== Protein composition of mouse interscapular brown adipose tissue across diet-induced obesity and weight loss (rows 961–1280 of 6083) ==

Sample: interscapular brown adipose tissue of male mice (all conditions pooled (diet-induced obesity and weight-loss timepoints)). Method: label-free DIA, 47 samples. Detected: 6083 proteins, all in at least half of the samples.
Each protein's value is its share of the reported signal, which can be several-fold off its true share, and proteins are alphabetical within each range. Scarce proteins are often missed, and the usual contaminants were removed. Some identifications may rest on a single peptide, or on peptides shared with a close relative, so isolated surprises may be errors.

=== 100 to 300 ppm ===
Putative protein-lysine deacylase ABHD14B (Abhd14b); Low molecular weight phosphotyrosine protein phosphatase (Acp1); Alcohol dehydrogenase class-3 (Adh5); Annexin A11 (Anxa11); Calpain small subunit 1 (Capns1); Protein canopy homolog 2 (Cnpy2); Casein kinase II subunit alpha (Csnk2a1); Dynein light chain 2, cytoplasmic (Dynll2).
RNA-binding protein FUS (Fus); Guanine nucleotide-binding protein G(o) subunit alpha (Gnao1); Hydroxymethylglutaryl-CoA lyase, mitochondrial (Hmgcl); Lipid droplet-associated hydrolase (Ldah); MICOS complex subunit MIC13 (Micos13); Methylmalonic aciduria type A homolog, mitochondrial (Mmaa); Large ribosomal subunit protein bL34m (Mrpl34); Myosin regulatory light chain 12B (Myl12b).
Pyridoxal kinase (Pdxk); Phosphoethanolamine/phosphocholine phosphatase (Phospho1); 26S proteasome non-ATPase regulatory subunit 13 (Psmd13); 26S proteasome non-ATPase regulatory subunit 14 (Psmd14); Small ribosomal subunit protein uS19 (Rps15); Small ribosomal subunit protein eS17 (Rps17); Small ribosomal subunit protein eS27-like (Rps27l); NAD(P)H oxidoreductase RTN4IP1, mitochondrial (Rtn4ip1).
Serine--tRNA ligase, cytoplasmic (Sars1); SERPINE1 mRNA-binding protein 1 (Serbp1); Small glutamine-rich tetratricopeptide repeat-containing protein alpha (Sgta); Staphylococcal nuclease domain-containing protein 1 (Snd1); Transcription factor A, mitochondrial (Tfam); Transmembrane emp24 domain-containing protein 9 (Tmed9); Mitochondrial import receptor subunit TOM22 homolog (Tomm22); Thioredoxin reductase 1, cytoplasmic (Txnrd1).
Ubiquitin-fold modifier 1 (Ufm1); Synaptic vesicle membrane protein VAT-1 homolog (Vat1); von Willebrand factor A domain-containing protein 5A (Vwa5a); Tryptophan--tRNA ligase, cytoplasmic (Wars1).

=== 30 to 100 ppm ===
sn-1-specific diacylglycerol lipase ABHD11 (Abhd11); Monoacylglycerol lipase ABHD6 (Abhd6); Costars family protein ABRACL (Abracl); Acyl-CoA dehydrogenase family member 11 (Acad11); Lysophosphatidic acid phosphatase type 6 (Acp6); Beta-centractin (Actr1b); AarF domain-containing protein kinase 1 (Adck1); Alpha-adducin (Add1); Adenosine kinase (Adk); Adenylosuccinate lyase (Adsl); Adenylosuccinate synthetase isozyme 1 (Adss1); Aminoacyl tRNA synthase complex-interacting multifunctional protein 1 (Aimp1); Aldose reductase-related protein 2 (Akr1b8); RAC-beta serine/threonine-protein kinase (Akt2); AMP deaminase 3 (Ampd3); Annexin A3 (Anxa3); AP-2 complex subunit alpha-2 (Ap2a2); AP-2 complex subunit beta (Ap2b1); AP-2 complex subunit sigma (Ap2s1); Acylamino-acid-releasing enzyme (Apeh); Apolipoprotein B-100 (Apob); Apolipoprotein E (Apoe); Coatomer subunit delta (Arcn1); Armadillo repeat-containing protein 1 (Armc1); Actin-related protein 2/3 complex subunit 1B (Arpc1b); Actin-related protein 2/3 complex subunit 2 (Arpc2); Actin-related protein 2/3 complex subunit 3 (Arpc3); Actin-related protein 2/3 complex subunit 5-like protein (Arpc5l).
Ecto-ADP-ribosyltransferase 3 (Art3); 60 kDa lysophospholipase (Aspg); Atlastin-2 (Atl2); V-type proton ATPase subunit H (Atp6v1h); ATP synthase mitochondrial F1 complex assembly factor 2 (Atpaf2); Basal cell adhesion molecule (Bcam); Mitochondrial chaperone BCS1 (Bcs1l); Transcription factor BTF3 homolog 4 (Btf3l4); Butyrophilin-like protein 9 (Btnl9); Complement C3 (C3); Carbonic anhydrase 1 (Ca1); Carbonic anhydrase 5B, mitochondrial (Ca5b); Cullin-associated NEDD8-dissociated protein 1 (Cand1); Calpain-2 catalytic subunit (Capn2); Caveolae-associated protein 3 (Cavin3); T-complex protein 1 subunit epsilon (Cct5); CMRF35-like molecule 9 (Cd300lg); CD99 antigen (Cd99); Hsp90 co-chaperone Cdc37 (Cdc37); Cadherin-13 (Cdh13); Cholinephosphotransferase 1 (Chpt1); Chloride intracellular channel protein 1 (Clic1); ATP-dependent clpX-like chaperone, mitochondrial (Clpx); Cytochrome c oxidase assembly factor 3 homolog, mitochondrial (Coa3); Collagen alpha-1(IV) chain (Col4a1); Collagen alpha-1(V) chain (Col5a1); Coatomer subunit alpha (Copa); Coatomer subunit beta (Copb1).
COP9 signalosome complex subunit 2 (Cops2); COP9 signalosome complex subunit 8 (Cops8); NADPH-dependent 3-demethoxyubiquinone 3-hydroxylase, mitochondrial (Coq7); Coronin-1B (Coro1b); Cytochrome c oxidase copper chaperone (Cox17); Cytochrome c oxidase subunit 7A2-like, mitochondrial (Cox7a2l); Mast cell carboxypeptidase A (Cpa3); Copine-1 (Cpne1); Chondroitin sulfate proteoglycan 4 (Cspg4); Cysteine and glycine-rich protein 1 (Csrp1); Catenin alpha-1 (Ctnna1); Protein CutA (Cuta); Disabled homolog 2-interacting protein (Dab2ip); DAZ-associated protein 1 (Dazap1); Dynactin subunit 2 (Dctn2); DNA damage-binding protein 1 (Ddb1); Spliceosome RNA helicase Ddx39b (Ddx39b); Desumoylating isopeptidase 1 (Desi1); D-glutamate cyclase, mitochondrial (Dglucy); Deoxyguanosine kinase, mitochondrial (Dguok); DnaJ homolog subfamily A member 1 (Dnaja1); DnaJ homolog subfamily A member 2 (Dnaja2); Dynamin-2 (Dnm2); Destrin (Dstn); Dynein light chain 1, cytoplasmic (Dynll1); Dynein light chain roadblock-type 1 (Dynlrb1); 3-beta-hydroxysteroid-Delta(8),Delta(7)-isomerase (Ebp); Evolutionarily conserved signaling intermediate in Toll pathway, mitochondrial (Ecsit).
Peroxisomal bifunctional enzyme (Ehhadh); Eukaryotic translation initiation factor 1 (Eif1); Eukaryotic translation initiation factor 3 subunit A (Eif3a); Eukaryotic translation initiation factor 3 subunit B (Eif3b); Eukaryotic translation initiation factor 3 subunit D (Eif3d); Eukaryotic translation initiation factor 3 subunit F (Eif3f); Eukaryotic translation initiation factor 4H (Eif4h); Eukaryotic translation initiation factor 5 (Eif5); ELAV-like protein 1 (Elavl1); ER membrane protein complex subunit 1 (Emc1); ER membrane protein complex subunit 2 (Emc2); Endonuclease G, mitochondrial (Endog); Coagulation factor XIII A chain (F13a1); Oxaloacetate tautomerase Fahd2a, mitochondrial (Fahd2a); Protein FAM162A (Fam162a); Phenylalanine--tRNA ligase beta subunit (Farsb); Fructose-1,6-bisphosphatase isozyme 2 (Fbp2); F-box and leucine-rich protein 22 (Fbxl22); NADPH:adrenodoxin oxidoreductase, mitochondrial (Fdxr); Ferrochelatase, mitochondrial (Fech); Fermitin family homolog 2 (Fermt2); Acyl-coenzyme A diphosphatase FITM2 (Fitm2); Peptidyl-prolyl cis-trans isomerase FKBP3 (Fkbp3); Peptidyl-prolyl cis-trans isomerase FKBP4 (Fkbp4); Phospholemman (Fxyd1); Trifunctional purine biosynthetic protein adenosine-3 (Gart); Glutaryl-CoA dehydrogenase, mitochondrial (Gcdh); Glutamate--cysteine ligase catalytic subunit (Gclc).
Glutamate--cysteine ligase regulatory subunit (Gclm); Guanine deaminase (Gda); Glutaredoxin-related protein 5, mitochondrial (Glrx5); GMP synthase [glutamine-hydrolyzing] (Gmps); COP9 signalosome complex subunit 1 (Gps1); Glutathione S-transferase theta-2 (Gstt2); Histone H2A type 2-B (H2ac21); Histidine--tRNA ligase, cytoplasmic (Hars1); Hepatoma-derived growth factor (Hdgf); Vigilin (Hdlbp); Heme-binding protein 1 (Hebp1); Heterogeneous nuclear ribonucleoprotein D-like (Hnrnpdl); Heterogeneous nuclear ribonucleoprotein L (Hnrnpl); Heterogeneous nuclear ribonucleoprotein M (Hnrnpm); Haptoglobin (Hp); Heterochromatin protein 1-binding protein 3 (Hp1bp3); Heat shock 70 kDa protein 13 (Hspa13); Heat shock 70 kDa protein 1B (Hspa1b/Hspa1a); Ig gamma-1 chain C region secreted form (Ighg1); Leucine--tRNA ligase, cytoplasmic (Lars1); Probable D-lactate dehydrogenase, mitochondrial (Ldhd); Protein lin-7 homolog C (Lin7c); Lipoyl amidotransferase LIPT1, mitochondrial (Lipt1); Protein ERGIC-53 (Lman1); Lipase maturation factor 2 (Lmf2); Leucyl-cystinyl aminopeptidase (Lnpep); Lysophospholipid acyltransferase 5 (Lpcat3); Leukotriene A-4 hydrolase (Lta4h).
Leucine zipper protein 1 (Luzp1); m-AAA protease-interacting protein 1, mitochondrial (Maip1); Microtubule-associated protein 4 (Map4); Mitogen-activated protein kinase 3 (Mapk3); Cell surface glycoprotein MUC18 (Mcam); Microfibrillar-associated protein 5 (Mfap5); Mitoguardin 2 (Miga2); Mitochondrial intermediate peptidase (Mipep); Corrinoid adenosyltransferase MMAB (Mmab); Large ribosomal subunit protein uL11m (Mrpl11); Large ribosomal subunit protein uL14m (Mrpl14); Large ribosomal subunit protein uL18m (Mrpl18); Large ribosomal subunit protein bL21m (Mrpl21); Large ribosomal subunit protein uL22m (Mrpl22); Large ribosomal subunit protein uL23m (Mrpl23); Large ribosomal subunit protein mL37 (Mrpl37); Large ribosomal subunit protein mL45 (Mrpl45); Large ribosomal subunit protein mL49 (Mrpl49); Large ribosomal subunit protein mL62 (Mrpl58); Large ribosomal subunit protein bL9m (Mrpl9); Small ribosomal subunit protein uS15m (Mrps15); Small ribosomal subunit protein uS17m (Mrps17); Small ribosomal subunit protein bS18m (Mrps18c); Small ribosomal subunit protein mS25 (Mrps25); Small ribosomal subunit protein mS27 (Mrps27); Small ribosomal subunit protein bS1m (Mrps28); Small ribosomal subunit protein uS7m (Mrps7); Protein LYRIC (Mtdh).
C-1-tetrahydrofolate synthase, cytoplasmic (Mthfd1); Myotrophin (Mtpn); Major vault protein (Mvp); Myeloid-associated differentiation marker (Myadm); Myosin regulatory light chain 11 (Myl11); Unconventional myosin-Id (Myo1d); Nucleosome assembly protein 1-like 1 (Nap1l1); NADH dehydrogenase [ubiquinone] 1 beta subcomplex subunit 1 (Ndufb1); E3 ubiquitin-protein ligase NEDD4 (Nedd4); BOS complex subunit NOMO1 (Nomo1); Puromycin-sensitive aminopeptidase (Npepps); Nucleophosmin (Npm1); NSFL1 cofactor p47 (Nsfl1c); Nucleobindin-1 (Nucb1); NAD(P)H pyrophosphatase NUDT13, mitochondrial (Nudt13); Ornithine aminotransferase, mitochondrial (Oat); OCIA domain-containing protein 1 (Ociad1); Osteoclast-stimulating factor 1 (Ostf1); Protein kinase C and casein kinase substrate in neurons protein 2 (Pacsin2); Platelet-activating factor acetylhydrolase IB subunit beta (Pafah1b1); Platelet-activating factor acetylhydrolase IB subunit alpha2 (Pafah1b2); Bifunctional phosphoribosylaminoimidazole carboxylase/phosphoribosylaminoimidazole succinocarboxamide synthetase (Paics); Mitochondrial import inner membrane translocase subunit TIM16 (Pam16); Protein disulfide-isomerase A4 (Pdia4); Peroxisomal targeting signal 1 receptor (Pex5); Plectin (Plec); Phosphomannomutase 1 (Pmm1); Polymerase delta-interacting protein 2 (Poldip2).
Phosphopantothenate--cysteine ligase (Ppcs); Protein phosphatase 1A (Ppm1a); Serine/threonine-protein phosphatase PP1-alpha catalytic subunit (Ppp1ca); Serine/threonine-protein phosphatase 2A 55 kDa regulatory subunit B alpha isoform (Ppp2r2a); 5'-AMP-activated protein kinase subunit gamma-1 (Prkag1); Proteasome subunit alpha type-5 (Psma5); Proteasome subunit beta type-3 (Psmb3); Proteasome subunit beta type-4 (Psmb4); Proteasome subunit beta type-7 (Psmb7); 26S proteasome regulatory subunit 6B (Psmc4); 26S proteasome regulatory subunit 10B (Psmc6); 26S proteasome non-ATPase regulatory subunit 11 (Psmd11); 26S proteasome non-ATPase regulatory subunit 2 (Psmd2); 26S proteasome non-ATPase regulatory subunit 6 (Psmd6); 26S proteasome non-ATPase regulatory subunit 7 (Psmd7); Phosphoserine phosphatase (Psph); Polypyrimidine tract-binding protein 1 (Ptbp1); Prothymosin alpha (Ptma); Transcriptional activator protein Pur-alpha (Pura); Glutamine--tRNA ligase (Qars1); Ras-related protein Rab-14 (Rab14); Ras-related protein Rab-21 (Rab21); Ras-related protein Ral-A (Rala); Ran-specific GTPase-activating protein (Ranbp1); Arginine--tRNA ligase, cytoplasmic (Rars1); RNA-binding motif protein, X chromosome (Rbmx); Transforming protein RhoA (Rhoa); Mitochondrial Rho GTPase 1 (Rhot1).
Large ribosomal subunit protein eL21 (Rpl21); Large ribosomal subunit protein eL28 (Rpl28); Large ribosomal subunit protein eL34 (Rpl34); Large ribosomal subunit protein eL43 (Rpl37a); Ras-related GTP-binding protein C (Rragc); RNA-splicing ligase RtcB homolog (Rtcb); RNA transcription, translation and transport factor protein (RTRAF); RuvB-like 2 (Ruvbl2); Protein S100-A6 (S100a6); Lysosome membrane protein 2 (Scarb2); Saccharopine dehydrogenase-like oxidoreductase (Sccpdh); Vesicle-trafficking protein SEC22b (Sec22b); Protein transport protein Sec61 subunit beta (Sec61b); Septin-7 (Septin7); Serine hydrolase-like protein (Serhl); Alpha-1-antitrypsin 1-3 (Serpina1c); Antithrombin-III (Serpinc1); Mitochondrial dicarboxylate carrier (Slc25a10); Mitochondrial thiamine pyrophosphate carrier (Slc25a19); Long-chain fatty acid transport protein 4 (Slc27a4); SRA stem-loop-interacting RNA-binding protein, mitochondrial (Slirp); Small nuclear ribonucleoprotein-associated protein B (Snrpb/Snrpn); Small nuclear ribonucleoprotein G (Snrpg); Beta-1-syntrophin (Sntb1); Sepiapterin reductase (Spr); Spectrin beta chain, erythrocytic (Sptb); Sulfide:quinone oxidoreductase, mitochondrial (Sqor); Serine/arginine-rich splicing factor 1 (Srsf1).
Protein SGT1 homolog (Sugt1); Surfeit locus protein 1 (Surf1); Mitochondrial import inner membrane translocase subunit Tim13 (Timm13); Mitochondrial import inner membrane translocase subunit Tim23 (Timm23); Mitochondrial import inner membrane translocase subunit Tim29 (Timm29); Mitochondrial import inner membrane translocase subunit Tim8 A (Timm8a1); Mitochondrial import inner membrane translocase subunit Tim9 (Timm9); Calcium load-activated calcium channel (Tmco1); Transmembrane emp24 domain-containing protein 4 (Tmed4); Transmembrane protein 11, mitochondrial (Tmem11); Complex I assembly factor TMEM126B, mitochondrial (Tmem126b); Lamina-associated polypeptide 2, isoforms alpha/zeta (Tmpo); Troponin I, fast skeletal muscle (Tnni2); Tensin-2 (Tns2); Mitochondrial import receptor subunit TOM70 (Tomm70); DNA topoisomerase I, mitochondrial (Top1mt); Tumor protein D54 (Tpd52l2); Tripeptidyl-peptidase 1 (Tpp1); Translationally-controlled tumor protein (Tpt1); Elongation factor Ts, mitochondrial (Tsfm); Tetratricopeptide repeat protein 27 (Ttc27); Thioredoxin, mitochondrial (Txn2); Thioredoxin domain-containing protein 12 (Txndc12); Thioredoxin-like protein 1 (Txnl1); NEDD8-conjugating enzyme Ubc12 (Ube2m); Ubiquinol-cytochrome c reductase complex assembly factor 1 (Uqcc1); Uroporphyrinogen decarboxylase (Urod); Ubiquitin carboxyl-terminal hydrolase 14 (Usp14).
Vitamin K epoxide reductase complex subunit 1-like protein 1 (Vkorc1l1); Vacuolar protein sorting-associated protein 29 (Vps29); WD repeat and FYVE domain-containing protein 3 (Wdfy3); Wolframin (Wfs1).